**RPS31 (Small ribosomal subunit protein bTHXc), Arabidopsis thaliana**

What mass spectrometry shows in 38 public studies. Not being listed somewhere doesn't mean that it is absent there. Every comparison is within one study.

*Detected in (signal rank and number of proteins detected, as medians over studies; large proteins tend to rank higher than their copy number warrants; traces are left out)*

  rosette  #660 of 3800 (3 studies, 360 to 1300)
  whole plant  #1200 of 4800 (4 studies, 420 to 1900)
  seedling  #1100 of 4500 (12 studies, middle half 600 to 1400)
  shoot  #1600 of 5200 (4 studies, 1200 to 1800)
  leaf  #1300 of 2800 (9 studies, middle half 600 to 1600)
  seedling (Arabidopsis thaliana with Actinacidiphila bryophytorum)  #1500 of 2400 (1 study)
  seed  #3800 of 7800 (1 study)

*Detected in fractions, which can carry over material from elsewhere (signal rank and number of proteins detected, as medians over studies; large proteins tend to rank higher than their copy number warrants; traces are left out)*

  leaf, cell wall  #220 of 2300 (1 study)
  leaf, thylakoid membranes  #340 of 2000 (1 study)
  seed, monosomes  #800 of 6300 (1 study)
  seed, polysomes  #1300 of 5300 (1 study)

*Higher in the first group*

  seeds of Arabidopsis thaliana accession Col-0; imbibed (48 h) vs after-ripened seeds, monosomal fraction: 4.6× (n=3)
  seedlings of Arabidopsis thaliana Col-0; clpc1 mutant vs wild type: 1.6× (n=3)

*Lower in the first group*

  leaves of 28-day-old Arabidopsis thaliana plants; pNHP1 line vs wild type: 1.5× (n=3)
  seeds of Arabidopsis thaliana accession Cvi-0 vs seeds of Arabidopsis thaliana accession Col-0; Cvi-0 vs Col-0, imbibed seeds, polysomal fraction: 7.3× (n=3)
  seedlings of Arabidopsis thaliana Col-0; 150 mM NaCl for 2 days vs untreated, in Col-0: 1.9× (n=3)
  6-day-old Arabidopsis thaliana Col-0 seedlings; lincomycin vs untreated, in Col-0: quantified only in Col-0 control (n=3)
  6-day-old Arabidopsis thaliana gun1-102 mutant seedlings; lincomycin vs untreated, in gun1-102 mutant: quantified only in gun1 control (n=3)
  whole Arabidopsis thaliana plants; var1-1 mutant vs wild type, under cold stress at 12 °C: 2.3× (n=3)
  Arabidopsis thaliana Col-0 plants; nitrogen starvation vs control with nitrogen: 2× (n=4)
  Arabidopsis thaliana plants; nitrogen starvation vs control with nitrogen, in atg5 knockout: 3.8× (n=4)
  Arabidopsis thaliana plants; nitrogen starvation vs control with nitrogen, in atg7 knockout: 6× (n=4)
  Arabidopsis thaliana plants; nitrogen starvation vs control with nitrogen, in atg8 nine-gene mutant: 2.7× (n=4)

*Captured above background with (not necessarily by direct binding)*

  anti-GFP pull-downs from leaves of adult Arabidopsis thaliana plants inoculated with Pseudomonas syringae pv. tomato DC3000 hrcC-; YFP-RH3 pull-down vs untransformed control, Pst DC3000 hrcC- inoculated: 6.6× (n=3)
  streptavidin pull-downs from one-week-old Arabidopsis thaliana seedlings; CRWN2-TurboID pull-down vs wild-type control: 2.3× (n=3)